Oryctolagus cuniculus RPL31 – Large ribosomal subunit protein eL31

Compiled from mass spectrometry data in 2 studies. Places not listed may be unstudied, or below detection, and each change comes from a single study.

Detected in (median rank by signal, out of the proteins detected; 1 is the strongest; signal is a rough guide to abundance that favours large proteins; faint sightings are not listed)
• liver: no. 140 of 1100 (1 study)
• liver (Oryctolagus cuniculus with Rabbit haemorrhagic disease virus): no. 210 of 1200 (1 study)
• heart left ventricle: no. 760 of 4300 (1 study)